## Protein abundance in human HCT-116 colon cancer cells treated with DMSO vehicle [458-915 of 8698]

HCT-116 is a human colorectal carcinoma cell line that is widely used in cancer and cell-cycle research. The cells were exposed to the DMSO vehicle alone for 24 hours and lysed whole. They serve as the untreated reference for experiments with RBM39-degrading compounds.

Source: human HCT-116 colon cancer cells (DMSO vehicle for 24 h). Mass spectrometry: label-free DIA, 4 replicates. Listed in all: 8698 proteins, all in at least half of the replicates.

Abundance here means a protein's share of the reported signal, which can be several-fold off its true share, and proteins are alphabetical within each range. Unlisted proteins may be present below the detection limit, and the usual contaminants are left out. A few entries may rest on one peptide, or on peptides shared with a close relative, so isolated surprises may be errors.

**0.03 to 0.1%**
gene	accession	name
CAPN1	P07384	Calpain-1 catalytic subunit
CAPZA1	P52907	F-actin-capping protein subunit alpha-1
CBX3	Q13185	Chromobox protein homolog 3
CLTCL1/CLTC	P53675	Clathrin heavy chain 2
EIF3D	O15371	Eukaryotic translation initiation factor 3 subunit D
EPCAM	P16422	Epithelial cell adhesion molecule
GART	P22102	Trifunctional purine biosynthetic protein adenosine-3
H1-0	P07305	Histone H1.0
HNRNPF	P52597	Heterogeneous nuclear ribonucleoprotein F
HNRNPH2	P55795	Heterogeneous nuclear ribonucleoprotein H2
MATR3	P43243	Matrin-3
NAA15	Q9BXJ9	N-alpha-acetyltransferase 15, NatA auxiliary subunit
NHERF1	O14745	Na(+)/H(+) exchange regulatory cofactor NHE-RF1
NSF	P46459	Vesicle-fusing ATPase
PDAP1	Q13442	28 kDa heat- and acid-stable phosphoprotein
PYCR1/PYCR2	P32322	Pyrroline-5-carboxylate reductase 1, mitochondrial
RPS26	P62854	Small ribosomal subunit protein eS26
RRM1	P23921	Ribonucleoside-diphosphate reductase large subunit
RSL1D1	O76021	Ribosomal L1 domain-containing protein 1
SFXN1	Q9H9B4	Sideroflexin-1
TALDO1	P37837	Transaldolase
TPM1	P09493	Tropomyosin alpha-1 chain

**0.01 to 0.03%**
gene	protein id	protein name
AARS1	P49588	Alanine--tRNA ligase, cytoplasmic
ABCC1	P33527	Multidrug resistance-associated protein 1
ABCE1	P61221	ATP-binding cassette sub-family E member 1
ABRACL	Q9P1F3	Costars family protein ABRACL
ACADM	P11310	Medium-chain specific acyl-CoA dehydrogenase, mitochondrial
ACADVL	P49748	Very long-chain specific acyl-CoA dehydrogenase, mitochondrial
ACAT1	P24752	Acetyl-CoA acetyltransferase, mitochondrial
ACP1	P24666	Low molecular weight phosphotyrosine protein phosphatase
ACSL3	O95573	Fatty acid CoA ligase Acsl3
ACTG1	P63261	Actin, cytoplasmic 2
ACTN1	P12814	Alpha-actinin-1
ADIRF	Q15847	Adipogenesis regulatory factor
AGL	P35573	Glycogen debranching enzyme
AK4	P27144	Adenylate kinase 4, mitochondrial
AKR1A1	P14550	Aldo-keto reductase family 1 member A1
ALDH18A1	P54886	Delta-1-pyrroline-5-carboxylate synthase
ALDH1A3	P47895	Retinaldehyde dehydrogenase 3
ALDH7A1	P49419	Alpha-aminoadipic semialdehyde dehydrogenase
ALDH9A1	P49189	4-trimethylaminobutyraldehyde dehydrogenase
ANXA6	P08133	Annexin A6
AP1M2	Q9Y6Q5	AP-1 complex subunit mu-2
AP2B1/AP1B1	P63010	AP-2 complex subunit beta
APEH	P13798	Acylamino-acid-releasing enzyme
ARCN1	P48444	Coatomer subunit delta
ARHGEF1	Q92888	Rho guanine nucleotide exchange factor 1
ARPC1B	O15143	Actin-related protein 2/3 complex subunit 1B
ARPC2	O15144	Actin-related protein 2/3 complex subunit 2
ARPC4	P59998	Actin-related protein 2/3 complex subunit 4
ASCC2	Q9H1I8	Activating signal cointegrator 1 complex subunit 2
ASNS	P08243	Asparagine synthetase [glutamine-hydrolyzing]
ASPH	Q12797	Aspartyl/asparaginyl beta-hydroxylase
ATAD3B/ATAD3A	Q5T9A4	ATPase family AAA domain-containing protein 3B
ATIC	P31939	Bifunctional purine biosynthesis protein ATIC
ATP2A2	P16615	Sarcoplasmic/endoplasmic reticulum calcium ATPase 2
ATP5F1C	P36542	ATP synthase F(1) complex subunit gamma, mitochondrial
ATP5ME	P56385	ATP synthase F(0) complex subunit e, mitochondrial
ATP5MJ	P56378	ATP synthase F(0) complex subunit j, mitochondrial
ATP5MK	Q96IX5	ATP synthase F(0) complex subunit k, mitochondrial
ATP5PB	P24539	ATP synthase peripheral stalk subunit b, mitochondrial
ATP5PF	P18859	ATP synthase peripheral stalk subunit F6, mitochondrial
ATP6V1A	P38606	V-type proton ATPase catalytic subunit A
ATXN10	Q9UBB4	Ataxin-10
ATXN2L	Q8WWM7	Ataxin-2-like protein
BAG3	O95817	BAG family molecular chaperone regulator 3
BCCIP	Q9P287	BRCA2 and CDKN1A-interacting protein
BCLAF1	Q9NYF8	Bcl-2-associated transcription factor 1
BLVRB	P30043	Flavin reductase (NADPH)
BTF3	P20290	Transcription factor BTF3
BZW1	Q7L1Q6	eIF5-mimic protein 2
C11orf98	E9PRG8	Uncharacterized protein C11orf98
CAD	P27708	Multifunctional protein CAD
CALU	O43852	Calumenin
CAND1	Q86VP6	Cullin-associated NEDD8-dissociated protein 1
CAPG	P40121	Macrophage-capping protein
CAPN2	P17655	Calpain-2 catalytic subunit
CAPNS1	P04632	Calpain small subunit 1
CARS1	P49589	Cysteine--tRNA ligase, cytoplasmic
CBX1/CBX3	P83916	Chromobox protein homolog 1
CCAR2	Q8N163	Cell cycle and apoptosis regulator protein 2
CCDC124	Q96CT7	Coiled-coil domain-containing protein 124
CCDC47	Q96A33	PAT complex subunit CCDC47
CDC42	P60953	Cell division control protein 42 homolog
CHD1L	Q86WJ1	Chromodomain-helicase-DNA-binding protein 1-like
CHD4	Q14839	Chromodomain-helicase-DNA-binding protein 4
CIAPIN1	Q6FI81	Anamorsin
CKAP4	Q07065	Cytoskeleton-associated protein 4
CKMT1A	P12532	Creatine kinase U-type, mitochondrial
CLNS1A	P54105	Methylosome subunit pICln
CMBL	Q96DG6	Carboxymethylenebutenolidase homolog
CNBP	P62633	CCHC-type zinc finger nucleic acid binding protein
CNN3/CNN2	Q15417	Calponin-3
COPA	P53621	Coatomer subunit alpha
COPB1	P53618	Coatomer subunit beta
COX5B	P10606	Cytochrome c oxidase subunit 5B, mitochondrial
CPNE3	O75131	Copine-3
CPSF6	Q16630	Cleavage and polyadenylation specificity factor subunit 6
CRABP2	P29373	Cellular retinoic acid-binding protein 2
CSDE1	O75534	Cold shock domain-containing protein E1
CSNK2A1	P68400	Casein kinase II subunit alpha
CSNK2B	P67870	Casein kinase II subunit beta
CTBP2/CTBP1	P56545	C-terminal-binding protein 2
CTNNA1	P35221	Catenin alpha-1
CTNNB1	P35222	Catenin beta-1
CTNND1	O60716	Catenin delta-1
CTSB	P07858	Cathepsin B
CTSD	P07339	Cathepsin D
CTU1	Q7Z7A3	Cytoplasmic tRNA 2-thiolation protein 1
CUTA	O60888	Protein CutA
CYB5R3	P00387	NADH-cytochrome b5 reductase 3
CYC1	P08574	Cytochrome c1, heme protein, mitochondrial
CYCS	P99999	Cytochrome c
CYRIB	Q9NUQ9	CYFIP-related Rac1 interactor B
DAD1	P61803	Dolichyl-diphosphooligosaccharide--protein glycosyltransferase subunit DAD1
DAP3	P51398	Small ribosomal subunit protein mS29
DCTPP1	Q9H773	dCTP pyrophosphatase 1
DCXR	Q7Z4W1	L-xylulose reductase
DDB1	Q16531	DNA damage-binding protein 1
DDX1	Q92499	ATP-dependent RNA helicase DDX1
DDX18	Q9NVP1	ATP-dependent RNA helicase DDX18
DDX19A/DDX19B	Q9NUU7	ATP-dependent RNA helicase DDX19A
DDX39B	Q13838	Spliceosome RNA helicase DDX39B
DDX42	Q86XP3	ATP-dependent RNA helicase DDX42
DDX46	Q7L014	Probable ATP-dependent RNA helicase DDX46
DDX50/DDX21	Q9BQ39	ATP-dependent RNA helicase DDX50
DDX6	P26196	Probable ATP-dependent RNA helicase DDX6
DEK	P35659	Protein DEK
DLAT	P10515	Dihydrolipoyllysine-residue acetyltransferase component of pyruvate dehydrogenase complex, mitochondrial
DLD	P09622	Dihydrolipoyl dehydrogenase, mitochondrial
DLST	P36957	Dihydrolipoyllysine-residue succinyltransferase component of 2-oxoglutarate dehydrogenase complex, mitochondrial
DNAJB1	P25685	DnaJ homolog subfamily B member 1
DNAJB4	Q9UDY4	DnaJ homolog subfamily B member 4
DNPEP	Q9ULA0	Aspartyl aminopeptidase
DPM1	O60762	Dolichol-phosphate mannosyltransferase subunit 1
DUS3L	Q96G46	tRNA-dihydrouridine(47) synthase [NAD(P)(+)]-like
DYNC1H1	Q14204	Cytoplasmic dynein 1 heavy chain 1
DYNLL1/DYNLL2	P63167	Dynein light chain 1, cytoplasmic
EFTUD2	Q15029	116 kDa U5 small nuclear ribonucleoprotein component
EIF1	P41567	Eukaryotic translation initiation factor 1
EIF1B/EIF1	O60739	Eukaryotic translation initiation factor 1b
EIF2S1	P05198	Eukaryotic translation initiation factor 2 subunit 1
EIF2S2	P20042	Eukaryotic translation initiation factor 2 subunit 2
EIF3G	O75821	Eukaryotic translation initiation factor 3 subunit G
EIF3I	Q13347	Eukaryotic translation initiation factor 3 subunit I
EIF3L	Q9Y262	Eukaryotic translation initiation factor 3 subunit L
EIF3M	Q7L2H7	Eukaryotic translation initiation factor 3 subunit M
EIF4E	P06730	Eukaryotic translation initiation factor 4E
EIF5	P55010	Eukaryotic translation initiation factor 5
EIF5B	O60841	Eukaryotic translation initiation factor 5B
ELOC	Q15369	Elongin-C
EMD	P50402	Emerin
EMG1	Q92979	Ribosomal RNA small subunit methyltransferase NEP1
EPPK1/PLEC	P58107	Epiplakin
EPRS1	P07814	Bifunctional glutamate/proline--tRNA ligase
EPS8L2	Q9H6S3	Epidermal growth factor receptor kinase substrate 8-like protein 2
ERO1A	Q96HE7	ERO1-like protein alpha
ERP29	P30040	Endoplasmic reticulum resident protein 29
ETFA	P13804	Electron transfer flavoprotein subunit alpha, mitochondrial
ETHE1	O95571	Persulfide dioxygenase ETHE1, mitochondrial
EWSR1	Q01844	RNA-binding protein EWS
F11R	Q9Y624	Junctional adhesion molecule A
FAM3C	Q92520	Protein FAM3C
FARSB	Q9NSD9	Phenylalanine--tRNA ligase beta subunit
FBXO2	Q9UK22	F-box only protein 2
FDPS	P14324	Farnesyl pyrophosphate synthase
FDXR	P22570	NADPH:adrenodoxin oxidoreductase, mitochondrial
FH	P07954	Fumarate hydratase, mitochondrial
FKBP2	P26885	Peptidyl-prolyl cis-trans isomerase FKBP2
FKBP3	Q00688	Peptidyl-prolyl cis-trans isomerase FKBP3
FKBP5	Q13451	Peptidyl-prolyl cis-trans isomerase FKBP5
FLNB/FLNA/FLNC	O75369	Filamin-B
FUBP3	Q96I24	Far upstream element-binding protein 3
FXR1/FXR2/FMR1	P51114	RNA-binding protein FXR1
GAMT	Q14353	Guanidinoacetate N-methyltransferase
GARS1	P41250	Glycine--tRNA ligase
GDI2	P50395	Rab GDP dissociation inhibitor beta
GEMIN5	Q8TEQ6	Gem-associated protein 5
GET3	O43681	ATPase GET3
GFPT1	Q06210	Glutamine--fructose-6-phosphate aminotransferase [isomerizing] 1
GLUD1	P00367	Glutamate dehydrogenase 1, mitochondrial
GNAI2/GNAI3/GNAI1	P04899	Guanine nucleotide-binding protein G(i) subunit alpha-2
GNL3	Q9BVP2	Guanine nucleotide-binding protein-like 3
GPD2	P43304	Glycerol-3-phosphate dehydrogenase, mitochondrial
GTPBP4	Q9BZE4	GTP-binding protein 4
HADHA	P40939	Trifunctional enzyme subunit alpha, mitochondrial
HAT1	O14929	Histone acetyltransferase type B catalytic subunit
HDAC1/HDAC2	Q13547	Histone deacetylase 1
HDAC2	Q92769	Histone deacetylase 2
HLA-C	P10321	HLA class I histocompatibility antigen, C alpha chain
HM13	Q8TCT9	Signal peptide peptidase
HMGB3	O15347	High mobility group protein B3
HNRNPA0	Q13151	Heterogeneous nuclear ribonucleoprotein A0
HNRNPH3	P31942	Heterogeneous nuclear ribonucleoprotein H3
HNRNPUL2	Q1KMD3	Heterogeneous nuclear ribonucleoprotein U-like protein 2
HP1BP3	Q5SSJ5	Heterochromatin protein 1-binding protein 3
HSD17B10	Q99714	3-hydroxyacyl-CoA dehydrogenase type-2
HSPH1	Q92598	Heat shock protein 105 kDa
HYOU1	Q9Y4L1	Hypoxia up-regulated protein 1
IDH1/IDH2	O75874	Isocitrate dehydrogenase [NADP] cytoplasmic
IDH3A	P50213	Isocitrate dehydrogenase [NAD] subunit alpha, mitochondrial
IMPA1	P29218	Inositol monophosphatase 1
IPO9	Q96P70	Importin-9
IQGAP1	P46940	Ras GTPase-activating-like protein IQGAP1
ISYNA1	Q9NPH2	Inositol-3-phosphate synthase 1
ITGA3	P26006	Integrin alpha-3
ITGB1	P05556	Integrin beta-1
JPT1	Q9UK76	Jupiter microtubule associated homolog 1
JPT2	Q9H910	Jupiter microtubule associated homolog 2
JUP/CTNNB1	P14923	Junction plakoglobin
KARS1	Q15046	Lysine--tRNA ligase
KIF5B	P33176	Kinesin-1 heavy chain
KNSTRN	Q9Y448	Small kinetochore-associated protein
LAP3	P28838	Cytosol aminopeptidase
LARS1	Q9P2J5	Leucine--tRNA ligase, cytoplasmic
LCP1/PLS3/PLS1	P13796	Plastin-2
LMNB1	P20700	Lamin-B1
LMNB2	Q03252	Lamin-B2
LSM12	Q3MHD2	Protein LSM12
LSM3	P62310	U6 snRNA-associated Sm-like protein LSm3
LUC7L2	Q9Y383	Putative RNA-binding protein Luc7-like 2
LYAR	Q9NX58	Cell growth-regulating nucleolar protein
LYPLA1	O75608	Acyl-protein thioesterase 1
MAD2L1	Q13257	Mitotic spindle assembly checkpoint protein MAD2A
MAGEB2	O15479	Melanoma-associated antigen B2
MAGOH/MAGOHB	P61326	Protein mago nashi homolog
MAPRE1	Q15691	Microtubule-associated protein RP/EB family member 1
MARS1	P56192	Methionine--tRNA ligase, cytoplasmic
MAT2A	P31153	S-adenosylmethionine synthase isoform type-2
MCM3	P25205	DNA replication licensing factor MCM3
MCM4	P33991	DNA replication licensing factor MCM4
MCM5	P33992	DNA replication licensing factor MCM5
MCM7	P33993	DNA replication licensing factor MCM7
MCTS1	Q9ULC4	Malignant T-cell-amplified sequence 1
MGST1	P10620	Microsomal glutathione S-transferase 1
MGST2	Q99735	Microsomal glutathione S-transferase 2
MKI67	P46013	Proliferation marker protein Ki-67
MOGS	Q13724	Mannosyl-oligosaccharide glucosidase
MRPL12	P52815	Large ribosomal subunit protein bL12m
MRPL14	Q6P1L8	Large ribosomal subunit protein uL14m
MRPL22	Q9NWU5	Large ribosomal subunit protein uL22m
MRPL24	Q96A35	Large ribosomal subunit protein uL24m
MRPS7	Q9Y2R9	Small ribosomal subunit protein uS7m
MRTO4	Q9UKD2	mRNA turnover protein 4 homolog
MT-CO2	P00403	Cytochrome c oxidase subunit 2
MT2A	P02795	Metallothionein-2
MTDH	Q86UE4	Protein LYRIC
MTHFD1L	Q6UB35	Monofunctional C1-tetrahydrofolate synthase, mitochondrial
MTHFD2	P13995	Bifunctional methylenetetrahydrofolate dehydrogenase/cyclohydrolase, mitochondrial
MTPN	P58546	Myotrophin
MYBBP1A	Q9BQG0	Myb-binding protein 1A
MYG1	Q9HB07	MYG1 exonuclease
MYH14	Q7Z406	Myosin-14
MYL9	P24844	Myosin regulatory light polypeptide 9
NAMPT	P43490	Nicotinamide phosphoribosyltransferase
NASP	P49321	Nuclear autoantigenic sperm protein
NAT10	Q9H0A0	RNA cytidine acetyltransferase
NCLN	Q969V3	BOS complex subunit NCLN
NDUFA8	P51970	NADH dehydrogenase [ubiquinone] 1 alpha subcomplex subunit 8
NDUFB9	Q9Y6M9	NADH dehydrogenase [ubiquinone] 1 beta subcomplex subunit 9
NDUFS3	O75489	NADH dehydrogenase [ubiquinone] iron-sulfur protein 3, mitochondrial
NFATC1	O95644	Nuclear factor of activated T-cells, cytoplasmic 1
NIBAN2	Q96TA1	Protein Niban 2
NIPSNAP2	O75323	Protein NipSnap homolog 2
NMT1	P30419	Glycylpeptide N-tetradecanoyltransferase 1
NOB1	Q9ULX3	RNA-binding protein NOB1
NOC2L	Q9Y3T9	Nucleolar complex protein 2 homolog
NOC3L	Q8WTT2	Nucleolar complex protein 3 homolog
NOLC1	Q14978	Nucleolar and coiled-body phosphoprotein 1
NOMO1/NOMO2	Q15155	BOS complex subunit NOMO1
NOP2	P46087	28S rRNA (cytosine(4447)-C(5))-methyltransferase
NOP56	O00567	Nucleolar protein 56
NPEPPS	P55786	Puromycin-sensitive aminopeptidase
NPM3	O75607	Nucleoplasmin-3
NQO1	P15559	NAD(P)H dehydrogenase [quinone] 1
NSFL1C	Q9UNZ2	NSFL1 cofactor p47
NT5C	Q8TCD5	5'(3')-deoxyribonucleotidase, cytosolic type
NUBP2	Q9Y5Y2	Cytosolic Fe-S cluster assembly factor NUBP2
NUDT21	O43809	Cleavage and polyadenylation specificity factor subunit 5
NUDT5	Q9UKK9	ADP-sugar pyrophosphatase
NUMA1	Q14980	Nuclear mitotic apparatus protein 1
PABPC4	Q13310	Polyadenylate-binding protein 4
PBK	Q96KB5	Lymphokine-activated killer T-cell-originated protein kinase
PCBD1	P61457	Pterin-4-alpha-carbinolamine dehydratase
PDCD5	O14737	Programmed cell death protein 5
PDCD6IP	Q8WUM4	Programmed cell death 6-interacting protein
PDHB	P11177	Pyruvate dehydrogenase E1 component subunit beta, mitochondrial
PDLIM1	O00151	PDZ and LIM domain protein 1
PDLIM7	Q9NR12	PDZ and LIM domain protein 7
PFDN5	Q99471	Prefoldin subunit 5
PFDN6	O15212	Prefoldin subunit 6
PFKL/PFKP	P17858	ATP-dependent 6-phosphofructokinase, liver type
PFKM/PFKL/PFKP	P08237	ATP-dependent 6-phosphofructokinase, muscle type
PFN2	P35080	Profilin-2
PGM2	Q96G03	Phosphopentomutase
PGP	A6NDG6	Glycerol-3-phosphate phosphatase
PLS3	P13797	Plastin-3
PLXNB2	O15031	Plexin-B2
PNO1	Q9NRX1	RNA-binding protein PNO1
PPAT	Q06203	Amidophosphoribosyltransferase
PPIF	P30405	Peptidyl-prolyl cis-trans isomerase F, mitochondrial
PREP	P48147	Prolyl endopeptidase
PRMT5	O14744	Protein arginine N-methyltransferase 5
PRPF8	Q6P2Q9	Pre-mRNA-processing-splicing factor 8
PRPSAP2/PRPSAP1	O60256	Phosphoribosyl pyrophosphate synthase-associated protein 2
PSAT1	Q9Y617	Phosphoserine aminotransferase
PSIP1/HDGF/HDGFL2	O75475	PC4 and SFRS1-interacting protein
PSMA2	P25787	Proteasome subunit alpha type-2
PSMA4	P25789	Proteasome subunit alpha type-4
PSMA6	P60900	Proteasome subunit alpha type-6
PSMB3	P49720	Proteasome subunit beta type-3
PSMB4	P28070	Proteasome subunit beta type-4
PSMB6	P28072	Proteasome subunit beta type-6
PSMB7	Q99436	Proteasome subunit beta type-7
PSMC2	P35998	26S proteasome regulatory subunit 7
PSMC3	P17980	26S proteasome regulatory subunit 6A
PSMC6	P62333	26S proteasome regulatory subunit 10B
PSMD1	Q99460	26S proteasome non-ATPase regulatory subunit 1
PSMD11	O00231	26S proteasome non-ATPase regulatory subunit 11
PSMD12	O00232	26S proteasome non-ATPase regulatory subunit 12
PSMD13	Q9UNM6	26S proteasome non-ATPase regulatory subunit 13
PSMD14	O00487	26S proteasome non-ATPase regulatory subunit 14
PSMD2	Q13200	26S proteasome non-ATPase regulatory subunit 2
PSMD3	O43242	26S proteasome non-ATPase regulatory subunit 3
PSMD7	P51665	26S proteasome non-ATPase regulatory subunit 7
PSME1	Q06323	Proteasome activator complex subunit 1
PSME3	P61289	Proteasome activator complex subunit 3
PSPC1	Q8WXF1	Paraspeckle component 1
PTBP2	Q9UKA9	Polypyrimidine tract-binding protein 2
QARS1	P47897	Glutamine--tRNA ligase
RAB11B	Q15907	Ras-related protein Rab-11B
RAB1A/RAB1B	P62820	Ras-related protein Rab-1A
RAB2A	P61019	Ras-related protein Rab-2A
RAB6A	P20340	Ras-related protein Rab-6A
RAB7A	P51149	Ras-related protein Rab-7a
RAC1	P63000	Ras-related C3 botulinum toxin substrate 1
RAC2/RAC3/RAC1	P15153	Ras-related C3 botulinum toxin substrate 2
RANGAP1	P46060	Ran GTPase-activating protein 1
RAP1B/RAP1A	P61224	Ras-related protein Rap-1b
RARS1	P54136	Arginine--tRNA ligase, cytoplasmic
RAVER1	Q8IY67	Ribonucleoprotein PTB-binding 1
RBM14	Q96PK6	RNA-binding protein 14
RBM3	P98179	RNA-binding protein 3
RBM8A	Q9Y5S9	RNA-binding protein 8A
RBX1	P62877	E3 ubiquitin-protein ligase RBX1
RCC1	P18754	Regulator of chromosome condensation
RCC2	Q9P258	Protein RCC2
RFC4	P35249	Replication factor C subunit 4
RNH1	P13489	Ribonuclease inhibitor
RPA1	P27694	Replication protein A 70 kDa DNA-binding subunit
RPA2	P15927	Replication protein A 32 kDa subunit
RPL22L1	Q6P5R6	Ribosomal protein eL22-like
RPL34	P49207	Large ribosomal subunit protein eL34
RPL35	P42766	Large ribosomal subunit protein uL29
RPL35A	P18077	Large ribosomal subunit protein eL33
RPL37A	P61513	Large ribosomal subunit protein eL43
RPN2	P04844	Dolichyl-diphosphooligosaccharide--protein glycosyltransferase subunit 2
RPS23	P62266	Small ribosomal subunit protein uS12
RPS27/RPS27L	P42677	Small ribosomal subunit protein eS27
RPS7	P62081	Small ribosomal subunit protein eS7
RRP1	P56182	Ribosomal RNA processing protein 1 homolog A
S100A10	P60903	Protein S100-A10
S100A13	Q99584	Protein S100-A13
SAFB	Q15424	Scaffold attachment factor B1
SAFB2/SAFB	Q14151	Scaffold attachment factor B2
SAR1A/SAR1B	Q9NR31	Small COPII coat GTPase SAR1A
SARNP	P82979	SAP domain-containing ribonucleoprotein
SARS1	P49591	Serine--tRNA ligase, cytoplasmic
SCD	O00767	Stearoyl-CoA desaturase
SDHA	P31040	Succinate dehydrogenase [ubiquinone] flavoprotein subunit, mitochondrial
SEC23A/SEC23B	Q15436	Protein transport protein Sec23A
SEPTIN2	Q15019	Septin-2
SEPTIN7	Q16181	Septin-7
SERPINH1	P50454	Serpin H1
SF3A1	Q15459	Splicing factor 3A subunit 1
SF3A3	Q12874	Splicing factor 3A subunit 3
SLC1A5	Q15758	Neutral amino acid transporter B(0)
SLC25A6	P12236	ADP/ATP translocase 3
SLC3A2	P08195	Amino acid transporter heavy chain SLC3A2
SLIRP	Q9GZT3	SRA stem-loop-interacting RNA-binding protein, mitochondrial
SMARCB1	Q12824	SWI/SNF-related matrix-associated actin-dependent regulator of chromatin subfamily B member 1
SMARCC2/SMARCC1	Q8TAQ2	SWI/SNF complex subunit SMARCC2
SMU1	Q2TAY7	WD40 repeat-containing protein SMU1
SND1	Q7KZF4	Staphylococcal nuclease domain-containing protein 1
SNRNP200	O75643	U5 small nuclear ribonucleoprotein 200 kDa helicase
SNRPA	P09012	U1 small nuclear ribonucleoprotein A
SNRPA1	P09661	U2 small nuclear ribonucleoprotein A'
SNRPC	P09234	U1 small nuclear ribonucleoprotein C
SNRPD1	P62314	Small nuclear ribonucleoprotein Sm D1
SNRPGP15/SNRPG	A8MWD9	Putative small nuclear ribonucleoprotein G-like protein 15
SOD2	P04179	Superoxide dismutase [Mn], mitochondrial
SORD	Q00796	Sorbitol dehydrogenase
SRSF10	O75494	Serine/arginine-rich splicing factor 10
SRSF11	Q05519	Serine/arginine-rich splicing factor 11
SSB	P05455	Lupus La protein
SSR4	P51571	Translocon-associated protein subunit delta
STAU1	O95793	Double-stranded RNA-binding protein Staufen homolog 1
STK39	Q9UEW8	STE20/SPS1-related proline-alanine-rich protein kinase
STOML2	Q9UJZ1	Stomatin-like protein 2, mitochondrial
STRAP	Q9Y3F4	Serine-threonine kinase receptor-associated protein
SUCLG1	P53597	Succinate--CoA ligase [ADP/GDP-forming] subunit alpha, mitochondrial
SUGT1	Q9Y2Z0	Protein SGT1 homolog
SYPL1	Q16563	Synaptophysin-like protein 1
TAGLN2	P37802	Transgelin-2
TARDBP	Q13148	TAR DNA-binding protein 43
TARS1	P26639	Threonine--tRNA ligase 1, cytoplasmic
TBCA	O75347	Tubulin-specific chaperone A
THOP1	P52888	Thimet oligopeptidase
THRAP3	Q9Y2W1	Thyroid hormone receptor-associated protein 3
TIMM13	Q9Y5L4	Mitochondrial import inner membrane translocase subunit Tim13
TJP1	Q07157	Tight junction protein 1
TK1	P04183	Thymidine kinase, cytosolic
TLN1	Q9Y490	Talin-1
TMED10	P49755	Transmembrane emp24 domain-containing protein 10
TNKS1BP1	Q9C0C2	182 kDa tankyrase-1-binding protein
TOMM22	Q9NS69	Mitochondrial import receptor subunit TOM22 homolog
TOMM40	O96008	Mitochondrial import receptor subunit TOM40 homolog
TONSL	Q96HA7	Tonsoku-like protein
TOP2A	P11388	DNA topoisomerase 2-alpha
TRA2A	Q13595	Transformer-2 protein homolog alpha
TRA2B	P62995	Transformer-2 protein homolog beta
TRIM25	Q14258	E3 ubiquitin/ISG15 ligase TRIM25
TRMT112	Q9UI30	Multifunctional methyltransferase subunit TRM112-like protein
TSN	Q15631	Translin
TUBB3/TUBB6	Q13509	Tubulin beta-3 chain
TUBB6	Q9BUF5	Tubulin beta-6 chain
TWF1	Q12792	Twinfilin-1
TWF2	Q6IBS0	Twinfilin-2
TXNDC12	O95881	Thioredoxin domain-containing protein 12
TXNDC5	Q8NBS9	Thioredoxin domain-containing protein 5
TXNRD1	Q16881	Thioredoxin reductase 1, cytoplasmic
U2AF1	Q01081	Splicing factor U2AF 35 kDa subunit
U2AF2	P26368	Splicing factor U2AF 65 kDa subunit
UBA2	Q9UBT2	SUMO-activating enzyme subunit 2
UBE2D3	P61077	Ubiquitin-conjugating enzyme E2 D3
UBE2L3	P68036	Ubiquitin-conjugating enzyme E2 L3
UBE2M	P61081	NEDD8-conjugating enzyme Ubc12
UBE2T	Q9NPD8	Ubiquitin-conjugating enzyme E2 T
UCHL5	Q9Y5K5	Ubiquitin carboxyl-terminal hydrolase isozyme L5
UHRF1	Q96T88	E3 ubiquitin-protein ligase UHRF1
UQCRC1	P31930	Cytochrome b-c1 complex subunit 1, mitochondrial
UQCRC2	P22695	Cytochrome b-c1 complex subunit 2, mitochondrial
UQCRFS1	P47985	Cytochrome b-c1 complex subunit Rieske, mitochondrial
UQCRH	P07919	Cytochrome b-c1 complex subunit 6, mitochondrial
USP14	P54578	Ubiquitin carboxyl-terminal hydrolase 14
USP5	P45974	Ubiquitin carboxyl-terminal hydrolase 5
UTP18	Q9Y5J1	U3 small nucleolar RNA-associated protein 18 homolog
VAMP2/VAMP3	P63027	Vesicle-associated membrane protein 2
VCL	P18206	Vinculin
VMA21	Q3ZAQ7	Vacuolar ATPase assembly integral membrane protein VMA21
VPS26A	O75436	Vacuolar protein sorting-associated protein 26A
WDR5	P61964	WD repeat-containing protein 5
WDR77	Q9BQA1	Methylosome protein WDR77
XPO1	O14980	Exportin-1
XRN2	Q9H0D6	5'-3' exoribonuclease 2
YARS1	P54577	Tyrosine--tRNA ligase, cytoplasmic
YWHAH	Q04917	14-3-3 protein eta
ZYX	Q15942	Zyxin